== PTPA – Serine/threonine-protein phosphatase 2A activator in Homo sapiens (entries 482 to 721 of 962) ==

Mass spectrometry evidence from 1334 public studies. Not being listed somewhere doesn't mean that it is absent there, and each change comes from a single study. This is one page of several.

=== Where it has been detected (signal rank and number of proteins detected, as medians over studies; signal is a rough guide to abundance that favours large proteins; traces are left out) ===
* hepatocytes  #1300 of 3500 (5 studies, 1200 to 1700)
* KM12 cells  #1600 of 5500 (2 studies, 1200 to 2000)
* BT12 cells  #1100 of 2400 (1 study)
* SQ20B cells  #1200 of 3200 (1 study)
* OCI-AML2 cells  #1600 of 5200 (2 studies, 1300 to 1800)
* heart left ventricle  #1600 of 5500 (3 studies, 1300 to 1700)
* myoblasts  #1100 of 2700 (2 studies)
* iPSC-derived neural cells  #2000 of 8300 (1 study)
* cortical plate  #1100 of 2600 (1 study)
* epithelial cells  #1200 of 2900 (1 study)
* glomerulus  #890 of 1600 (4 studies, 610 to 910)
* HCCLM3 cells  #1700 of 5800 (1 study)
* fibroblasts (Homo sapiens with human cytomegalovirus)  #1800 of 6600 (1 study)
* endothelial cells  #1400 of 4300 (1 study)
* MDA-MB-415 cells  #1400 of 4000 (1 study)
* SW480 and SW620 cells  #1300 of 3700 (1 study)
* ovary  #1300 of 3600 (2 studies, 840 to 1800)
* TT cells  #2000 of 8100 (1 study)
* OKF6/TERT1 cells  #1400 of 4100 (1 study)
* colorectal tumor  #1400 of 4000 (5 studies, 630 to 2000)
* SGBS preadipocytes  #1100 of 2600 (1 study)
* 143B cells  #1500 of 4500 (1 study)
* skin fibroblasts  #1400 of 4100 (7 studies, 1300 to 3300)
* HSB-2 cells  #1300 of 3300 (1 study)
* SK-N-BE(2) cells (Homo sapiens with Human alphaherpesvirus 3)  #1700 of 5600 (1 study)
* JHOC-5 cells  #1900 of 6900 (2 studies, 1800 to 1900)
* SKM-1 cells  #1700 of 6000 (1 study)
* type 2 skeletal muscle fibers  #980 of 1900 (1 study)
* RPMI-8226 cells  #1800 of 6200 (2 studies, 710 to 2800)
* 786-O cells  #980 of 1900 (2 studies, 970 to 1000)
* gingival crevicular fluid (Homo sapiens with microbial community)  #1100 of 2500 (1 study)
* HCT116 cells  #1600 of 4900 (31 studies, middle half 1200 to 1700)
* EBC-1 cells  #1900 of 7100 (1 study)
* thyroid  #1000 of 1900 (3 studies, 950 to 1100)
* SW1710 cells  #1100 of 2500 (1 study)
* HPAF-II cells  #1200 of 2700 (3 studies, 840 to 1500)
* Caco-2 cells  #1600 of 4900 (6 studies, 1300 to 2800)
* Ramos cells  #1500 of 4500 (5 studies, 980 to 2000)
* RPTEC/TERT1 cells  #1300 of 3300 (2 studies, 1300 to 1400)
* head and neck squamous cell carcinoma tumor  #2200 of 9200 (1 study)
* decidua  #1000 of 1900 (1 study)
* MUTZ-3 cells  #1500 of 4200 (1 study)
* SNU-387 cells  #1800 of 6300 (2 studies, 1500 to 2200)
* iPSC-derived endothelial cells  #1900 of 6700 (1 study)
* U2OS cells  #1700 of 5200 (18 studies, middle half 1300 to 2000)
* KG-1a cells  #1800 of 6000 (1 study)
* kidney cortex  #1600 of 4600 (2 studies, 1000 to 2100)
* hTERT-BJ-5ta fibroblasts  #1100 of 2300 (1 study)
* A549 cells (Homo sapiens with Human adenovirus C serotype 5)  #1700 of 5600 (1 study)
* colorectal adenoma  #1700 of 5200 (2 studies)
* SK-N-SH cells (Homo sapiens with Japanese encephalitis virus)  #1300 of 3200 (1 study)
* low-grade serous ovarian cancer cells  #1400 of 3400 (1 study)
* HFFF-TERT fibroblasts (Homo sapiens with Human betaherpesvirus 5)  #1900 of 7000 (2 studies, 1900 to 2000)
* colon mucosa  #1400 of 3700 (4 studies, 1000 to 2100)
* cortical neurons  #1100 of 2200 (1 study)
* cardiac microtissue  #1300 of 3300 (1 study)
* kidney organoids  #1500 of 3800 (2 studies, 1100 to 1800)
* KG-1 cells  #1800 of 6000 (1 study)
* pleura  #1800 of 5500 (1 study)
* LS1034 cells  #2100 of 7900 (1 study)
* A549 cells (Homo sapiens with Influenza B virus)  #1700 of 5300 (1 study)
* urothelial cells  #2000 of 7500 (1 study)
* oral squamous cell carcinoma  #1600 of 4600 (1 study)
* NCI-H23 cells  #1700 of 5400 (2 studies, 1300 to 2200)
* enteroids  #1900 of 6300 (1 study)
* bronchial epithelial cells (Homo sapiens with Severe acute respiratory syndrome-related coronavirus)  #1700 of 5400 (1 study)
* ovarian carcinoma  #1600 of 4400 (1 study)
* coronary artery endothelial cells  #1500 of 3900 (4 studies, 1300 to 2200)
* monocyte-derived dendritic cells  #1100 of 2100 (1 study)
* intervertebral disc (Homo sapiens with Mycobacterium tuberculosis)  #890 of 1400 (1 study)
* skeletal muscle myotubes  #1400 of 3400 (2 studies, 1300 to 1500)
* hepatocyte-like cells  #1400 of 3300 (1 study)
* A549-ACE2 cells  #1800 of 5700 (3 studies, 1400 to 2400)
* bone marrow leukemic blasts  #1100 of 2200 (1 study)
* KM12L4a cells  #1800 of 5600 (1 study)
* sonicate fluid  #1000 of 1900 (2 studies, 570 to 1500)
* induced regulatory T cells  #1400 of 3500 (1 study)
* A1847 cells  #1600 of 4400 (1 study)
* TEX cells  #2000 of 6800 (1 study)
* A549-ACE2 cells (Homo sapiens with Severe acute respiratory syndrome-related coronavirus)  #1800 of 5700 (1 study)
* H292 cells  #980 of 1700 (1 study)
* HBEC3-KT cells  #1600 of 4600 (1 study)
* intermediate monocytes  #1600 of 4100 (1 study)
* SIG-M5 cells  #1800 of 5800 (1 study)
* breast tumor  #1500 of 3700 (6 studies, 580 to 2600)
* pericytes (Homo sapiens with Human immunodeficiency virus 1 with Severe acute respiratory syndrome coronavirus 2)  #2000 of 6500 (1 study)
* thoracic aorta  #2000 of 6800 (1 study)
* menstrual blood-derived mesenchymal stem cells  #870 of 1300 (1 study)
* OCI-AML5 cells  #1900 of 5900 (1 study)
* C3A cells  #1400 of 3400 (1 study)
* lymphoblastoid cells  #1500 of 3600 (2 studies, 1300 to 1600)
* bronchial epithelial cells (Homo sapiens with Severe acute respiratory syndrome coronavirus 2)  #1800 of 5400 (1 study)
* intrahepatic cholangiocarcinoma cell lines  #1300 of 2700 (1 study)
* A549-ACE2 cells (Homo sapiens with Severe acute respiratory syndrome coronavirus 2)  #1900 of 5700 (3 studies, 1400 to 2300)
* SCC13 cells  #1600 of 4400 (1 study)
* uterine fluid  #1200 of 2400 (1 study)
* ALL-SIL cells  #1400 of 3300 (1 study)
* HCA2 fibroblasts  #1100 of 2000 (1 study)
* sputum  #1200 of 2200 (2 studies, 1100 to 1200)
* UT-7 cells  #1900 of 5900 (1 study)
* GP2d cells  #1900 of 6200 (1 study)
* SK-N-SH cells (Homo sapiens with West Nile virus)  #1400 of 3200 (1 study)
* myocardium  #1300 of 2800 (1 study)
* interventricular septum  #1800 of 5400 (1 study)
* jejunal mucosa  #2000 of 6400 (1 study)
* trophoblast stem cells  #1800 of 5200 (2 studies, 1700 to 1900)
* OVCAR-3 cells  #2300 of 8700 (2 studies, 900 to 3800)
* PC-3 and PC-3M cells  #1300 of 2600 (1 study)
* urothelial cells (Homo sapiens with BK polyomavirus)  #2200 of 7500 (1 study)
* soleus muscle  #1700 of 4700 (2 studies, 480 to 2900)
* OVCAR-8 cells  #2000 of 6300 (2 studies, 740 to 3200)
* granulosa cells  #1600 of 4000 (4 studies, 980 to 1700)
* AGS cells  #1800 of 5300 (3 studies, 700 to 1900)
* AsPC-1 cells  #1600 of 4000 (3 studies, 1200 to 1600)
* SUIT-2 cells  #1200 of 2300 (2 studies, 1100 to 1300)
* HFFF-TERT fibroblasts  #2100 of 6900 (2 studies)
* valve interstitial cells  #2200 of 7600 (1 study)
* OCI cells  #1400 of 2900 (1 study)
* intestinal organoid monolayers (Homo sapiens with microbial community)  #2000 of 6300 (1 study)
* right atrium  #1800 of 5200 (2 studies, 1400 to 2300)
* C-33 A cells  #940 of 1400 (1 study)
* cervical squamous cell carcinoma cells  #2000 of 6300 (1 study)
* Caki-1 cells  #1300 of 2800 (2 studies, 730 to 2000)
* RS4;11 cells  #2000 of 5800 (1 study)
* A549-hACE2 cells  #2100 of 6700 (1 study)
* left ventricle myocardium  #1300 of 2700 (2 studies, 880 to 1800)
* NCI-H838 cells  #1400 of 3100 (1 study)
* keratinocytes  #1600 of 4000 (5 studies, 910 to 1800)
* CCRF-CEM cells  #1600 of 3600 (1 study)
* SD-1 cells  #1900 of 5700 (1 study)
* HFF-1 cells (Homo sapiens with Monkeypox virus)  #1400 of 3000 (1 study)
* Hs 766T cells  #1300 of 2400 (2 studies, 1100 to 1400)
* OMM2.5 cells  #1500 of 3400 (1 study)
* ChiPS4 cells  #1600 of 3900 (1 study)
* pluripotent stem cells  #1900 of 5600 (1 study)
* A549-hACE2 cells (Homo sapiens with Severe acute respiratory syndrome coronavirus 2)  #2100 of 6700 (1 study)
* iPSC-derived podocytes  #1500 of 3400 (1 study)
* SiHa cells  #980 of 1400 (1 study)
* lung alveoli  #1100 of 1700 (1 study)
* pericytes (Homo sapiens with Severe acute respiratory syndrome coronavirus 2)  #2100 of 6500 (1 study)
* CHLA-266 cells  #1400 of 2700 (1 study)
* dermis  #1300 of 2500 (2 studies, 1200 to 1400)
* THP-1 cells  #2000 of 5900 (12 studies, middle half 1500 to 2300)
* jejunal enterocytes  #2000 of 6200 (1 study)
* WM-266-4 cells  #1300 of 2500 (1 study)
* HMEC-1 cells  #1500 of 3300 (1 study)
* SK-N-SH cells  #1500 of 3300 (1 study)
* ML-2 cells  #2000 of 5800 (1 study)
* lymph node  #1200 of 2000 (1 study)
* HFFF-TERT fibroblasts (Homo sapiens with Vaccinia virus)  #2200 of 6900 (2 studies)
* LOUCY cells  #1600 of 3600 (1 study)
* heart  #1700 of 4300 (2 studies, 1200 to 2200)
* trophectoderm stem cells  #1400 of 3000 (1 study)
* epidermis  #1300 of 2400 (2 studies, 1000 to 1600)
* esophageal epithelium  #1300 of 2500 (1 study)
* U937 cells  #1900 of 5400 (6 studies, 1000 to 2100)
* Capan-2 cells  #1300 of 2400 (3 studies, 1100 to 1300)
* NCH82 cells  #1400 of 2600 (1 study)
* carotid artery  #1200 of 2200 (1 study)
* CaOV3 cells  #1900 of 5000 (1 study)
* DKFZ-BT40 cells  #2000 of 5600 (1 study)
* HT-1080 cells  #1800 of 4600 (4 studies, 1400 to 2100)
* SK-N-BE(2)-C cells  #1800 of 4700 (1 study)
* ME-1 cells  #2000 of 5800 (1 study)
* tumor pericytes  #2000 of 5600 (1 study)
* PL45 cells  #1300 of 2500 (1 study)
* ECRF24 cells  #1500 of 3300 (1 study)
* UPMM2 cells  #1500 of 3000 (1 study)
* carotid atherosclerotic plaque  #1800 of 4400 (1 study)
* WI-38 cells  #1400 of 2500 (1 study)
* HepaRG cells  #1300 of 2300 (2 studies)
* activated CD4+ T cells  #1600 of 3400 (1 study)
* astrocytes (Homo sapiens with Severe acute respiratory syndrome coronavirus 2)  #2000 of 5600 (1 study)
* bone marrow plasma cells  #1900 of 4900 (2 studies, 1500 to 2300)
* MOLT-16 cells  #1600 of 3400 (1 study)
* PANC-1 and stellate cell co-culture  #1200 of 2000 (1 study)
* iPSC-derived cardiomyocytes  #1900 of 4600 (8 studies, middle half 1300 to 2300)
* RT-112 cells  #1400 of 2600 (2 studies, 1200 to 1600)
* PLB-985 cells  #2100 of 5900 (1 study)
* low-density neutrophils  #1600 of 3200 (1 study)
* SUIT-2.028 cells  #1200 of 1700 (1 study)
* MOLT-4 cells  #2000 of 5000 (1 study)
* Ishikawa cells  #2000 of 5400 (2 studies, 1200 to 2800)
* RD cells (Homo sapiens with Enterovirus A71)  #1400 of 2600 (1 study)
* HPB-ALL cells  #1600 of 3200 (1 study)
* internal thoracic artery endothelial cells  #1500 of 3000 (1 study)
* amniotic fluid  #1200 of 1800 (1 study)
* iPSC-derived retinal pigment epithelium  #2400 of 7600 (1 study)
* embryonic stem cells  #2400 of 7200 (5 studies, 1300 to 3000)
* HEL cells  #2100 of 5500 (1 study)
* C-28/I2 cells  #1700 of 3800 (1 study)
* tumor  #2200 of 6200 (1 study)
* left atrial appendage  #1300 of 2200 (1 study)
* prostate cancer cells  #2600 of 8400 (2 studies, 1000 to 4200)
* LM2 cells  #2400 of 7400 (1 study)
* foreskin fibroblasts  #1600 of 3000 (3 studies, 1100 to 2700)
* prostate tumor orthograft (Homo sapiens with Mus musculus)  #1600 of 3100 (1 study)
* UPMM3 cells  #1600 of 3200 (1 study)
* visceral adipose tissue  #1400 of 2300 (3 studies, 710 to 1700)
* VM-Cub-1 cells  #1400 of 2400 (1 study)
* liver spheroids  #2200 of 5900 (1 study)
* iPSC-derived cardiac cells  #2400 of 6800 (1 study)
* K029A cells  #2300 of 6600 (1 study)
* ACH-3P cells  #1500 of 2600 (1 study)
* MAST109 cells  #2700 of 8700 (1 study)
* SK-N-SH cells (Homo sapiens with Severe acute respiratory syndrome coronavirus 2)  #2000 of 4600 (1 study)
* skin-derived mast cells  #1900 of 4100 (1 study)
* KARPAS-45 cells  #1700 of 3400 (1 study)
* T2 cells  #2000 of 4700 (1 study)
* SiHa cells (Homo sapiens with Human papillomavirus type 16)  #1800 of 3900 (1 study)
* astrocytes (Homo sapiens with Human immunodeficiency virus 1 with Severe acute respiratory syndrome coronavirus 2)  #2200 of 5600 (1 study)
* HPDE cells  #1500 of 2500 (1 study)
* HEL92.1.7 cells  #2300 of 5800 (1 study)
* nasal mucosa  #1900 of 4000 (1 study)
* liver sinusoidal endothelial cells  #2500 of 6800 (1 study)
* colon organoids  #2200 of 5400 (2 studies, 1700 to 2700)
* melanoma tumor  #1600 of 2700 (1 study)
* muscle-tendon tissue  #1600 of 3000 (1 study)
* anus  #1500 of 2600 (1 study)
* bladder cancer cell lines  #2100 of 4900 (1 study)
* Caco-2 cells (Homo sapiens with Severe acute respiratory syndrome coronavirus 2)  #2100 of 5100 (4 studies, 1400 to 2900)
* Mast97 cells  #2800 of 8700 (1 study)
* SNU-423 cells  #2500 of 6600 (1 study)
* jejunal enteroids  #2500 of 6700 (1 study)
* RC-K8 cells  #2700 of 7800 (1 study)
* honeycomb cyst airway  #1800 of 3500 (1 study)
* low-grade serous ovarian carcinoma cell lines  #2200 of 5500 (1 study)
* kidney tubules  #2100 of 5000 (1 study)
* brainstem organoids  #1700 of 3000 (1 study)
* cultured breast cell line  #2600 of 6900 (1 study)
* Caki-2 cells  #1800 of 3300 (1 study)
* THP-1 macrophages  #2100 of 4900 (7 studies, 1200 to 3700)
* HL-60 cells  #2300 of 5700 (3 studies, 680 to 2400)
* colorectal cancer organoids  #2400 of 6300 (2 studies, 2300 to 2600)
* ACHN cells  #1800 of 3400 (1 study)
* 293T cells  #2300 of 5400 (2 studies, 1400 to 3100)
* P12-ICHIKAWA cells  #1800 of 3300 (1 study)
* NCI-H929 cells  #2900 of 8500 (1 study)
* urothelial tumor cells  #1900 of 3700 (1 study)
* Calu-3 cells  #2700 of 7400 (2 studies, 1500 to 3900)